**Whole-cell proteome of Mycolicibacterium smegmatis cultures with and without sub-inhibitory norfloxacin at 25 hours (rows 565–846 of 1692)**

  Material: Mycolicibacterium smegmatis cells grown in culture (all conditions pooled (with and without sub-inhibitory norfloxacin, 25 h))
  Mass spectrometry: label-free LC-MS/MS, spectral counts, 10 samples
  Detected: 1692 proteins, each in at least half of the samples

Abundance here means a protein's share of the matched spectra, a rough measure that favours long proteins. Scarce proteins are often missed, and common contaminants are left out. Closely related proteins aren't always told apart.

rank	gene	name	abundance (ppm)
565	MSMEG_2641	enoyl-CoA hydratase	490
566	MSMEG_4401	phosphonoacetaldehyde hydrolase	490
567	MSMEG_5414	septum formation initiator subfamily protein, putative	490
568	MSMEG_2953	ethyl tert-butyl ether degradation EthD	490
569	MSMEG_3733	Glutathione peroxidase	490
570	sufD	FeS assembly protein SufD	480
571	dut	Deoxyuridine 5'-triphosphate nucleotidohydrolase	480
572	MSMEG_4256	NLP/P60 family protein	480
573	nagB	Glucosamine-6-phosphate deaminase	480
574	MSMEG_4632	saccharopine dehydrogenase	480
575	MSMEG_2511	siderophore utilization protein	480
576	MSMEG_1675	pyrimidine-nucleoside phosphorylase	480
577	ppa	inorganic pyrophosphatase	480
578	argF	Ornithine carbamoyltransferase	480
579	MSMEG_4207	Universal stress protein MSMEG_4207	480
580	MSMEG_1959	UPF0182 protein MSMEG_1959/MSMEI_1915	480
581	typA	GTP-binding protein TypA/BipA	480
582	panC	Pantothenate synthetase	480
583	MSMEG_5276	enoyl-CoA hydratase	480
584	MSMEG_6235	thiopurine S-methyltransferase (tpmt) superfamily protein	480
585	MSMEG_4240	polyprenyl synthetase	480
586	MSMEG_3280	polyamine-binding lipoprotein	480
587	MSMEG_2081	putative acyl-CoA dehydrogenase	470
588	MSMEG_5058	ABC transporter, ATP-binding protein SugC	470
589	rplW	Large ribosomal subunit protein uL23	470
590	MSMEG_4337	beta-lactamase	470
591	argS	Arginine--tRNA ligase	470
592	MSMEG_1546	coenzyme B12-dependent glycerol dehydrogenase small subunit	470
593	MSMEG_2382	5-carboxymethyl-2-hydroxymuconate delta-isomerase	470
594	MSMEG_1039	Periplasmic binding protein	470
595	nagA	N-acetylglucosamine-6-phosphate deacetylase	470
596	MSMEG_2381	Peptidase S9 prolyl oligopeptidase catalytic domain-containing protein	470
597	MSMEG_0901	DUF779 domain-containing protein	470
598	orB	alpha oxoglutarate ferredoxin oxidoreductase, beta subunit	470
599	proA	Gamma-glutamyl phosphate reductase	470
600	MSMEG_1383	endonuclease IV	470
601	hisD	histidinol dehydrogenase	470
602	MSMEG_1887	PASTA domain-containing protein	470
603	MSMEG_6020	D-xylose-binding periplasmic protein	470
604	MSMEG_5773	fatty acid desaturase	470
605	MSMEG_5265	putative cystathionine gamma-synthase	470
606	MSMEG_6733	Hydrolase, carbon-nitrogen family protein	460
607	MSMEG_3240	DNA-binding response regulator, LuxR family protein	460
608	MSMEG_0282	Ethyl tert-butyl ether degradation protein EthD	460
609	MSMEG_1762	piperideine-6-carboxylic acid dehydrogenase	460
610	MSMEG_0636	SnoaL-like domain-containing protein	460
611	MSMEG_0876	short chain dehydrogenase	460
612	MSMEG_0948	UPF0336 protein MSMEG_0948	460
613	carB	carbamoyl-phosphate synthase, large subunit	460
614	MSMEG_3000	Metallopeptidase, zinc binding	460
615	MSMEG_2426	nitrogen regulatory protein P-II	460
616	MSMEG_5086	very-long-chain acyl-CoA synthetase	460
617	MSMEG_2539	thiopurine S-methyltransferase (tpmt) superfamily protein	450
618	MSMEG_5016	conserved domain protein	450
619	MSMEG_1028	Geranylgeranyl reductase	450
620	MSMEG_1822	biotin-[acetyl-CoA-carboxylase] ligase	450
621	MSMEG_6284	cyclopropane-fatty-acyl-phospholipid synthase	450
622	aroC	Chorismate synthase	450
623	MSMEG_5182	2-Nitropropane dioxygenase	440
624	MSMEG_3626		440
625	rpe	ribulose-phosphate 3-epimerase	440
626	MSMEG_5343	PAS domain S-box/diguanylate cyclase (GGDEF) domain-containing protein	440
627	MSMEG_4342	metallo-beta-lactamase family protein	440
628	galU	UTP-glucose-1-phosphate uridylyltransferase	440
629	MSMEG_2117	beta-glucoside-specific EII permease	440
630	MSMEG_1296	Uricase	440
631	MSMEG_6212	hemerythrin HHE cation binding domain subfamily protein, putative	440
632	mca	Mycothiol S-conjugate amidase	440
633	MSMEG_2092	D-aminopeptidase	440
634	MSMEG_1216	ABC-type transport system periplasmic substrate-binding protein	440
635	ispD	2-C-methyl-D-erythritol 4-phosphate cytidylyltransferase	440
636	argR	arginine repressor	440
637	hemE	Uroporphyrinogen decarboxylase	440
638	mmsB	3-hydroxyisobutyrate dehydrogenase	440
639	MSMEG_1821	acyl-CoA dehydrogenase	440
640	MSMEG_4999	bacterial extracellular solute-binding protein, family protein 5	430
641	pyrH	Uridylate kinase	430
642	leuD	3-isopropylmalate dehydratase, small subunit	430
643	MSMEG_0451	Oxidoreductase, FAD-linked	430
644	prrA	DNA-binding response regulator PrrA	430
645	MSMEG_5248	acyl-[ACP] desaturase	430
646	MSMEG_2593	gnat-family protein acetyltransferase	430
647	ureA	Urease subunit gamma	430
648	argH	Argininosuccinate lyase	430
649	MSMEG_5073	Putative O-methyltransferase MSMEG_5073/MSMEI_4947	430
650	ispG	4-hydroxy-3-methylbut-2-en-1-yl diphosphate synthase	420
651	metG	methionyl-tRNA synthetase	420
652	mqo	Probable malate:quinone oxidoreductase	420
653	iscS	cysteine desulfurase IscS	420
654	MSMEG_0380	MmpS4 protein	420
655	add	adenosine deaminase	420
656	MSMEG_6289	Trypsin	420
657	MSMEG_6907	MmcI protein	420
658	MSMEG_1047	Nudix hydrolase	420
659	MSMEG_5722	Uncharacterized protein	420
660	MSMEG_5792	Peroxynitrite isomerase 2	420
661	MSMEG_1946	NADH pyrophosphatase	420
662	dapE	Succinyl-diaminopimelate desuccinylase	420
663	hypC	hydrogenase assembly chaperone HypC/HupF	420
664	MSMEG_6772	homoserine O-acetyltransferase	420
665	MSMEG_0301	Oxidoreductase, FAD-binding	420
666	hypE	hydrogenase expression/formation protein HypE	410
667	MSMEG_0441	Mycothiol-dependent maleylpyruvate isomerase metal-binding domain-containing protein	410
668	MSMEG_4709	enoyl-CoA hydratase	410
669	MSMEG_0242	Haemophore haem-binding domain-containing protein	410
670	MSMEG_2728	glutamate transport ATP-binding protein GluA	410
671	MSMEG_2067	methyltransferase type 12	410
672	chdC	Coproheme decarboxylase	410
673	MSMEG_1805	Uncharacterized protein	410
674	MSMEG_0002	6-phosphogluconate dehydrogenase, decarboxylating	410
675	MSMEG_3741	transcriptional regulator	410
676	MSMEG_5576	D-mannonate oxidoreductase	410
677	MSMEG_3782	endoribonuclease L-PSP, putative	410
678	ptsI	phosphoenolpyruvate-protein phosphotransferase	410
679	MSMEG_6031	Putative short-chain type dehydrogenase/reductase MSMEG_6031/MSMEI_5872	410
680	MSMEG_3059	Esterase	400
681	rdgB	non-canonical purine NTP pyrophosphatase, RdgB/HAM1 family protein	400
682	atzF	allophanate hydrolase	400
683	atpG	ATP synthase gamma chain	400
684	infB	translation initiation factor IF-2	400
685	MSMEG_4396	isochorismatase hydrolase	400
686	MSMEG_5191	siderophore binding protein	400
687	MSMEG_1371	Mannose-6-phosphate isomerase	400
688	MSMEG_0422	Transferase	400
689	ung	Uracil-DNA glycosylase	400
690	MSMEG_2468	L-carnitine dehydratase/bile acid-inducible protein F	400
691	MSMEG_4580	conserved domain protein	400
692	MSMEG_3494	putative secreted protein	400
693	rnj	Ribonuclease J	400
694	MSMEG_5089	Uncharacterized protein	390
695	infA	Translation initiation factor IF-1	390
696	MSMEG_0081	DNA-binding protein	390
697	MSMEG_5639	enoyl-CoA hydratase	390
698	MSMEG_2622	Conserved hypothetical alanine rich protein	390
699	MSMEG_5064	malyl-CoA lyase	390
700	MSMEG_0899	prolyl oligopeptidase family protein	390
701	MSMEG_0239	O-acetylhomoserine/O-acetylserine sulfhydrylase	390
702	MSMEG_6037	2-hydroxy-6-ketonona-2,4-dienedioic acid hydrolase	380
703	gyrB	DNA gyrase subunit B	380
704	MSMEG_6373	3-keto-5-aminohexanoate cleavage enzyme	380
705	MSMEG_2122	dihydroxyacetone kinase, L subunit	380
706	pncB	putative nicotinate phosphoribosyltransferase	380
707	MSMEG_6081	Uncharacterized protein	380
708	MSMEG_0882	Uncharacterized protein	380
709	ilvH	Acetolactate synthase small subunit	380
710	MSMEG_6098	chalcone/stilbene synthase family protein	380
711	ndh	NADH dehydrogenase	380
712	MSMEG_0084	phosphocarrier protein hpr	380
713	MSMEG_0455	aldehyde dehydrogenase	380
714	MSMEG_1376	putative xylulose kinase	370
715	MSMEG_0983	two-component system response regulator	370
716	MSMEG_0918	transcriptional regulator, XRE family protein	370
717	katA	catalase KatA	370
718	MSMEG_3754	TPR-repeat-containing protein	370
719	MSMEG_3864		370
720	MSMEG_2360	4-coumarate:CoA ligase	370
721	MSMEG_6363	cysteine desulfurase family protein	370
722	MSMEG_6329	Glycolipid-binding family protein	370
723	MSMEG_1868	Uncharacterized protein	370
724	clpX	ATP-dependent Clp protease ATP-binding subunit ClpX	370
725	gabD2	Putative succinate-semialdehyde dehydrogenase [NADP(+)]	370
726	MSMEG_4688	Uncharacterized protein	370
727	MSMEG_1770	CsbD-like domain-containing protein	370
728	MSMEG_3574	TPR domain protein	370
729	thiE	Thiamine-phosphate synthase	370
730	MSMEG_4112	cyclohexanecarboxylate-CoA ligase	370
731	MSMEG_2436	conserved hypothetical protein	370
732	MSMEG_3430	SAM-dependent methyltransferase	370
733	MSMEG_5691	DUF3027 domain-containing protein	370
734	bfrB	Ferritin BfrB	370
735	MSMEG_5029	alkanal monooxygenase alpha chain	370
736	MSMEG_5796	Glycine cleavage T-protein (aminomethyl transferase)	370
737	MSMEG_6038	pigment production hydroxylase	370
738	MSMEG_6241	ATPase associated with various cellular activities, AAA-5	360
739	MSMEG_1341	MaoC family protein	360
740	MSMEG_2850	mycobacterial family protein 11 protein	360
741	MSMEG_5834	metallo-beta-lactamase superfamily protein	360
742	MSMEG_0445	amidohydrolase family protein	360
743	dnaJ	chaperone protein DnaJ	360
744	MSMEG_5614	3-keto-5-aminohexanoate cleavage enzyme	360
745	MSMEG_4957	homoserine dehydrogenase	360
746	hemC	porphobilinogen deaminase	360
747	gpsA	NAD-dependent glycerol-3-phosphate dehydrogenase	360
748	rpoZ	DNA-directed RNA polymerase subunit omega	360
749	MSMEG_4329	propionyl-CoA carboxylase beta chain	360
750	MSMEG_6192	DUF4177 domain-containing protein	360
751	hemD	uroporphyrinogen-III synthase	360
752	arcA	arginine deiminase	350
753	MSMEG_3465	acyl-CoA synthase	350
754	MSMEG_5277	probable enoyl-CoA hydratase	350
755	MSMEG_4833	putative acyl-CoA dehydrogenase	350
756	MSMEG_4307	GTP cyclohydrolase 1 type 2 homolog	350
757	fadD19	Medium/long-chain-fatty-acid--CoA/3-oxocholest-4-en-26-oate--CoA ligase	350
758	MSMEG_6740	1-aminocyclopropane-1-carboxylate deaminase	350
759	MSMEG_0603	putative acyl-CoA dehydrogenase	350
760	MSMEG_0639	oligopeptide transport ATP-binding protein AppF	350
761	MSMEG_6636	[Mn] superoxide dismutase	350
762	hisC	Histidinol-phosphate aminotransferase	350
763	MSMEG_6485	ATP binding protein	340
764	MSMEG_3434	peptidyl-prolyl cis-trans isomerase, fkbp-type domain protein	340
765	MSMEG_1060	putative Lsr2 protein	340
766	MSMEG_3262	L-xylulose reductase	340
767	pE	Acyltransferase PE	340
768	MSMEG_0645	putative beta-1,3-glucanase	340
769	MSMEG_4722	short-chain dehydrogenase	340
770	MSMEG_2786	Hydrolase, alpha/beta fold family protein	340
771	MSMEG_6337	Phosphotransferase enzyme family protein	340
772	serS	Serine--tRNA ligase	340
773	MSMEG_1340	UPF0336 protein MSMEG_1340	340
774	MSMEG_0077	ESX-1 secretion-associated protein	330
775	lprG	Lipoarabinomannan carrier protein LprG	330
776	MSMEG_6434	Uncharacterized protein	330
777	pntA	NAD(P) transhydrogenase, alpha subunit	330
778	tyrS	tyrosyl-tRNA synthetase	330
779	MSMEG_5903	Oxidoreductase, short chain dehydrogenase/reductase family protein	330
780	MSMEG_0058	Secretion protein EspD	330
781	MSMEG_3111	extracellular solute-binding protein, family protein 1	330
782	lysA	Diaminopimelate decarboxylase	330
783	MSMEG_1703	amidohydrolase	330
784	mtrA	DNA-binding response regulator MtrA	330
785	purT	phosphoribosylglycinamide formyltransferase 2	330
786	MSMEG_0828	immunogenic protein MPT63	330
787	rnc	Ribonuclease 3	330
788	MSMEG_2700	DUF3046 domain-containing protein	330
789	ppk	polyphosphate kinase	330
790	MSMEG_5022	flavin-containing monooxygenase FMO	330
791	MSMEG_1017	Glutaredoxin-like protein NrdH	330
792	MSMEG_4568	ribonuclease Z	330
793	MSMEG_2983	Secreted protein	320
794	pyrG	CTP synthase	320
795	MSMEG_6407	Cof-like hydrolase	320
796	MSMEG_5635	Kanamycin biosynthetic protein	320
797	nusB	Transcription antitermination protein NusB	320
798	MSMEG_3766	Uncharacterized protein	320
799	map	methionine aminopeptidase, type I	320
800	MSMEG_5150	Putative pterin-4-alpha-carbinolamine dehydratase	320
801	MSMEG_0146	mosc domain protein	320
802	MSMEG_1812	Acetyl-/propionyl-coenzyme A carboxylase AccE5	320
803	MSMEG_2070	acyl-CoA dehydrogenase family protein	320
804	MSMEG_3505	6-aminohexanoate-cyclic-dimer hydrolase	320
805	MSMEG_1930	DEAD/DEAH box helicase	320
806	MSMEG_1661	D-alanyl-D-alanine carboxypeptidase	320
807	MSMEG_0683	SnoaL-like domain-containing protein	320
808	MSMEG_6213	Manganese containing catalase	320
809	MSMEG_3605	sorbitol dehydrogenase	320
810	MSMEG_4631	DUF937 domain-containing protein	320
811	MSMEG_5666	DUF2630 domain-containing protein	310
812	MSMEG_2072	3-hydroxy-3-methylglutaryl-CoA lyase	310
813	MSMEG_1635	nitroreductase family protein	310
814	MSMEG_5676	citrate synthase	310
815	MSMEG_0215	YhhW family protein	310
816	MSMEG_5352	N-acetyltransferase domain-containing protein	310
817	cysM	cysteine synthase B	310
818	whiB2	Transcriptional regulator WhiB2	310
819	MSMEG_5696	'Cold-shock' DNA-binding domain protein	310
820	MSMEG_6399	antigen 85-C	310
821	nadE	glutamine-dependent NAD+ synthetase	310
822	rplN	Large ribosomal subunit protein uL14	310
823	MSMEG_3259	acyl-CoA dehydrogenase	310
824	MSMEG_0447	Uncharacterized protein	310
825	MSMEG_5485	molybdopterin biosynthesis protein	310
826	MSMEG_1996	N5,N10-methylenetetrahydromethanopterin reductase-related protein	310
827	MSMEG_6502	EfeO-type cupredoxin-like domain-containing protein	310
828	PE35	Uncharacterized PE family protein PE35	310
829	MSMEG_5342	DUF8129 domain-containing protein	310
830	MSMEG_4723	Helicase HerA-like C-terminal domain-containing protein	310
831	rplM	Large ribosomal subunit protein uL13	310
832	MSMEG_3126	SUF system FeS assembly protein, NifU family protein	310
833	MSMEG_2458	SsuA/THI5-like domain-containing protein	310
834	MSMEG_0806	Hydrolase	310
835	MSMEG_3380	pyridoxamine 5'-phosphate oxidase-related, FMN-binding	310
836	MSMEG_4301	acyl-CoA synthase	310
837	MSMEG_1089	Uncharacterized protein	310
838	glmM	Phosphoglucosamine mutase	310
839	MSMEG_3112	estradiol 17-beta-dehydrogenase 8	310
840	MSMEG_0753	DUF4878 domain-containing protein	310
841	MSMEG_3422	D-isomer specific 2-hydroxyacid dehydrogenase, NAD-binding	310
842	MSMEG_1393	Threonine rich protein	310
843	tylF	Macrocin-O-methyltransferase	300
844	MSMEG_6319	penicillin-binding protein, transpeptidase	300
845	MSMEG_1891	Abasic site processing protein	300
846	MSMEG_3685	Transmembrane protein	300